# Caenorhabditis elegans mcm-6 (DNA replication licensing factor mcm-6) [P34647]

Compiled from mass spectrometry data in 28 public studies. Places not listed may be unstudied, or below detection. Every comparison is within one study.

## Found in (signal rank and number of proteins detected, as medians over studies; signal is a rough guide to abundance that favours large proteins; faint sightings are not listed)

adult worm; rank 380 of 2100 (1 study)
embryo; rank 470 of 1900 (1 study)
whole animal; rank 1000 of 4700 (4 studies, 660 to 1100)
germline; rank 440 of 720 (1 study)
young adult; rank 1500 of 5200 (2 studies, 410 to 2600)
whole organism; rank 1400 of 4100 (6 studies, 1000 to 2300)
whole body; rank 1700 of 5100 (8 studies, middle half 1300 to 2100)
L4 larva; rank 1900 of 6000 (1 study)
gonad; rank 1300 of 2500 (1 study)
gravid adult; rank 1500 of 3400 (1 study)
larva; rank 1900 of 3300 (1 study)

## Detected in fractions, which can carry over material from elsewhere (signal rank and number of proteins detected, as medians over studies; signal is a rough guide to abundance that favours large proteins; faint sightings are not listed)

whole animal, insoluble fraction; rank 730 of 3900 (1 study)

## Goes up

day 6 vs day 0, wild type — insoluble protein aggregates from Caenorhabditis elegans — 2x (n=3)
day 15 vs day 1 of adulthood, wild type — whole adult C. elegans worms — 1.7x (n=4)
cisplatin (300 ug/ml, 6 h) vs untreated, in sek-1 mutants — 1-day-old adult Caenorhabditis elegans sek-1 mutant worms — 1.4x (n=4)

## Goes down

added Sip1 vs no added chaperone — soluble fraction of lysate from non-synchronized hsp-17 deletion Caenorhabditis elegans heated at 37 °C — 2.3x (n=4)
daf-2(e1370) vs wild type, both at day 15 of adulthood — whole adult C. elegans worms — 1.7x (n=4)
tif-1A RNAi vs control RNAi at adult day 12 — whole adult Caenorhabditis elegans worms fed E. coli HT115 — 1.5x (n=5)
Pseudomonas aeruginosa PA14 infection vs E. coli OP50 in npr-8 mutant worms — whole adult Caenorhabditis elegans npr-8 mutant worms — 3.5x (n=5)

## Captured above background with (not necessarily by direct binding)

LIN-40::MYC pull-down vs untagged N2 control — anti-MYC immunoprecipitates from embryo extracts of Caenorhabditis elegans — quantified only in LIN-40::MYC IP (n=4)
GCN-1 pull-down vs N2 control — GFP-Trap pull-downs from Caenorhabditis elegans — quantified only in GCN-1 IP (n=3)
Sip1 pull-down vs pre-immune serum control, at 20 °C — antiserum co-immunoprecipitations from lysate of mixed-stage Caenorhabditis elegans worms — 6.5x (n=3)
Hsp16.2 pull-down vs pre-immune serum control, at 20 °C — antiserum co-immunoprecipitations from lysate of mixed-stage Caenorhabditis elegans worms — 7.8x (n=3)
Sip1 pull-down vs pre-immune serum control, at 37 °C — antiserum co-immunoprecipitations from lysate of mixed-stage Caenorhabditis elegans worms — quantified only in Sip1 37 °C (n=3)
Hsp16.2 pull-down vs pre-immune serum control, at 37 °C — antiserum co-immunoprecipitations from lysate of mixed-stage Caenorhabditis elegans worms — quantified only in Hsp16.2 37 °C (n=3)